**Lung proteome in idiopathic pulmonary fibrosis compared with non-fibrotic human lung**

Idiopathic pulmonary fibrosis (IPF) is a progressive scarring disease of the distal lung in which alveolar structure is replaced by fibrotic matrix and airway-like epithelium. Frozen surgical lung biopsies from IPF patients were compared with healthy lung tissue from biopsies of patients with pulmonary hamartoma, matched for age, sex and smoking history. Both were analysed as whole-tissue lysates by label-free mass spectrometry.

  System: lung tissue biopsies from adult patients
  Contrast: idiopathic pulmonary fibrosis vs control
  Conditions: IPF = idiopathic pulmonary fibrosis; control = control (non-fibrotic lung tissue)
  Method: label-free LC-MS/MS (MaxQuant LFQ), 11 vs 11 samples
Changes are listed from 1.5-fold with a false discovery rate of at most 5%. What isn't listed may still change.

Of 2565 proteins tested, 54 were higher and 94 lower in “IPF” than in “control”.

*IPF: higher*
gene_name	fold_change	replicates_agreeing
MZB1	8.2-fold	11/11
THY1	4.9-fold	11/11
COL14A1	3.3-fold	10/11
DES	3.2-fold	10/11
RPL36	3-fold	10/10
TXNDC5	3-fold	11/11
SMTN	2.9-fold	10/10
ASPN	2.8-fold	10/11
GGT5	2.8-fold	10/10
CPA3	2.7-fold	10/10
MANF	2.5-fold	10/10
SYNPO2	2.5-fold	10/11
PRDX4	2.4-fold	10/11
VCAN	2.4-fold	10/11
MAP1B	2.3-fold	10/10
POSTN	2.3-fold	11/11
IGHA1	2.2-fold	10/11
FLNC	2.2-fold	10/11
PDLIM3	2.1-fold	10/11
CALU	2-fold	11/11
STAB1	2-fold	8/8
CRIP1	2-fold	11/11
TNC	2-fold	10/11
IGLL5/IGLC1	2-fold	10/11
COL15A1	2-fold	10/11
MFAP2	2-fold	10/10
S100A13	1.9-fold	11/11
FOLR2	1.9-fold	9/11
IGLC2	1.9-fold	9/11
MYL9	1.8-fold	10/11
ACTA2/ACTG2	1.8-fold	11/11
TAGLN	1.8-fold	9/11
MYH11	1.8-fold	10/11
NUBP1	1.8-fold	8/9
ITGB4	1.7-fold	10/10
PDIA4	1.7-fold	10/11
TPM1	1.7-fold	9/11
PCOLCE	1.7-fold	10/10
PDLIM7	1.7-fold	9/11
NUCB2	1.7-fold	10/11
RRBP1	1.7-fold	10/11
CNPY2	1.7-fold	11/11
RPL26L1/RPL26	1.7-fold	10/11
GYS1	1.6-fold	8/8
CUTA	1.6-fold	10/11
GLG1	1.6-fold	11/11
HSP90B1	1.6-fold	10/11
ACTN1	1.6-fold	11/11
TUBB2A	1.6-fold	10/11
RPL27	1.6-fold	11/11
HDLBP	1.6-fold	10/11
ACTL6A	1.5-fold	8/8
PABPC4	1.5-fold	9/9
SSC5D	1.5-fold	9/9

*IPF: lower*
gene	fold_change	replicates_agreeing
AGER	16-fold	9/10
LAMA3	7.2-fold	10/11
CLIC5	4.6-fold	10/11
LMO7	4.5-fold	10/11
LAMC2	4.5-fold	8/9
CD36	4.4-fold	11/11
LAMB3	4.2-fold	10/11
COL4A3	4.1-fold	7/8
CLIC3	3.4-fold	9/10
SCEL	3-fold	9/10
ENPEP	2.9-fold	9/9
TIMP3	2.9-fold	10/10
SUSD2	2.8-fold	10/11
CGN	2.8-fold	8/8
ITGA3	2.8-fold	10/11
F11R	2.8-fold	9/10
BCAM	2.7-fold	10/11
ANXA3	2.7-fold	10/11
CD55	2.7-fold	10/11
NEBL	2.7-fold	8/8
MMRN2	2.6-fold	10/11
GPRC5A	2.6-fold	6/7
EHD3	2.6-fold	10/11
SFTPA2	2.6-fold	11/11
NHERF2	2.5-fold	10/11
CA4	2.5-fold	5/5
EVPL	2.3-fold	8/11
COL4A5	2.3-fold	10/11
TACSTD2	2.3-fold	11/11
SULT1A1	2.3-fold	10/11
BST2	2.3-fold	10/11
CAVIN2	2.2-fold	11/11
RALA	2.2-fold	10/11
EPB41L5	2.2-fold	6/7
RDX	2.1-fold	10/11
C1orf198	2.1-fold	9/9
ESAM	2.1-fold	10/11
FABP5	2.1-fold	11/11
MYH14	2-fold	10/11
GPD1L	2-fold	11/11
EHD4	2-fold	11/11
PDLIM2	2-fold	11/11
PALM2AKAP2	2-fold	10/11
KANK3	2-fold	11/11
SARG	2-fold	10/11
CLIC2	2-fold	10/11
PAPSS2	1.9-fold	10/11
CD109	1.9-fold	9/10
FDPS	1.9-fold	10/10
ABCA3	1.9-fold	11/11
NPNT	1.9-fold	10/11
LIMCH1	1.8-fold	10/11
HSPA12B	1.8-fold	7/10
SELENBP1	1.8-fold	10/11
ASL	1.8-fold	10/10
POR	1.8-fold	10/11
AGRN	1.8-fold	10/11
TJP1	1.8-fold	10/11
HSD17B4	1.8-fold	11/11
ARRB1	1.8-fold	10/11
CDH1	1.8-fold	9/11
ABLIM1	1.8-fold	11/11
MYO1C	1.8-fold	10/11
NQO2	1.8-fold	9/9
LYZ	1.7-fold	10/11
ICAM1	1.7-fold	11/11
MTM1	1.7-fold	5/5
TNS3	1.7-fold	10/10
PPL	1.7-fold	10/11
MYO1B	1.7-fold	8/11
ITGA1	1.7-fold	10/11
COL4A1	1.7-fold	10/11
RBM47	1.7-fold	4/4
CTNNB1	1.7-fold	9/11
ZNF185	1.7-fold	8/8
AK1	1.6-fold	10/11
LMCD1	1.6-fold	10/11
ACAA1	1.6-fold	11/11
EPS8L2	1.6-fold	7/8
ALDH1A1	1.6-fold	11/11
EML1	1.6-fold	10/11
PUDP	1.6-fold	8/9
CTNNA1	1.6-fold	11/11
CTNND1	1.6-fold	10/11
H2BC19P/H2BC20P	1.6-fold	11/11
TOM1L2	1.5-fold	8/11
PCYOX1	1.5-fold	10/11
VAMP3	1.5-fold	10/11
GNA13	1.5-fold	10/11
HLA-DRA	1.5-fold	11/11
DAG1	1.5-fold	11/11
MAOA	1.5-fold	11/11
SCP2	1.5-fold	10/11
PGM1	1.5-fold	10/11

Markers of alveolar type I cells and alveolar capillaries, such as AGER, CLIC5, CA4 and COL4A3, are lower in IPF. Extracellular matrix and fibroblast proteins such as COL14A1, periostin, tenascin, versican, asporin and THY1 are higher, along with smooth-muscle proteins (desmin, smoothelin) and the plasma-cell protein MZB1 with immunoglobulin chains. This pattern mainly reflects the loss of alveolar tissue and a shift in cell composition toward scar, muscle and immune cells, not necessarily changes within individual cells; one control sample resembles the IPF profile and one IPF sample resembles the controls.